# SPBC1683.02 (Uncharacterized deaminase C1683.02) in Schizosaccharomyces pombe

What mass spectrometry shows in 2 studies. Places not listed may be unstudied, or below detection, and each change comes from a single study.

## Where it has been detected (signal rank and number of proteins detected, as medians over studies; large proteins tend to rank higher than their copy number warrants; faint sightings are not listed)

cultured cells [rank 1400 of 2300 (1 study)]

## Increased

phosphate-free medium for 8 h vs before starvation [Schizosaccharomyces pombe whole-cell lysates]: 1.4-fold
phosphate-free medium for 12 h vs before starvation [Schizosaccharomyces pombe whole-cell lysates]: 1.5-fold
phosphate-free medium for 24 h vs before starvation [Schizosaccharomyces pombe whole-cell lysates]: 1.7-fold